**Saccharomyces cerevisiae PLP2 Phosducin-like protein 2**

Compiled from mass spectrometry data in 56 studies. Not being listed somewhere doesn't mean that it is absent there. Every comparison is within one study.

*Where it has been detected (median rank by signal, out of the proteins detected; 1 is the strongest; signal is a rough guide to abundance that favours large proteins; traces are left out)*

- cultured cells; no. 1400 of 3500 (54 studies, middle half 1100 to 1600)

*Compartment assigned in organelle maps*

- cytosol; yeast cells

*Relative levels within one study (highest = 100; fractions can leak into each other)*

- fractions of cultured cells: cytosol 100, 24,000 g pellet 21, 12,000 g pellet 20, 78,000 g pellet 20, down to 6,000 g pellet 13

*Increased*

- spe1 deletion vs wild type, both under 6 h nitrogen starvation [Saccharomyces cerevisiae BY4741 yeast cells]: 1.7-fold (n=4)
- desiccated and rehydrated soluble fraction vs total lysate [clarified lysate of Saccharomyces cerevisiae BY4742 cells from log-phase culture]: 1.7-fold (n=3)

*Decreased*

- 37 °C for 30 min then recovery at 25 °C vs 25 °C [soluble fraction of Saccharomyces cerevisiae cultures]: 2.2-fold (n=3)

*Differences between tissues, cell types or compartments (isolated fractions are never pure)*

- Elo3-isolated ER membranes vs whole cell lysate [Saccharomyces cerevisiae cells expressing Elo3 bait grown in SCD complete medium]: 1.5-fold lower (n=3)
- Rtn1-isolated ER membranes vs whole cell lysate [Saccharomyces cerevisiae cells expressing Rtn1 bait grown in SCD complete medium]: 1.5-fold lower (n=3)

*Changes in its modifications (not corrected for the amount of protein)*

- S35 phosphorylation (Q12017): starvation vs exponential growth [Saccharomyces cerevisiae BY4741 cells]: 2.1-fold higher (n=2)
- S62 phosphorylation (Q12017): starvation vs exponential growth [Saccharomyces cerevisiae BY4741 cells]: 3.3-fold lower (n=2)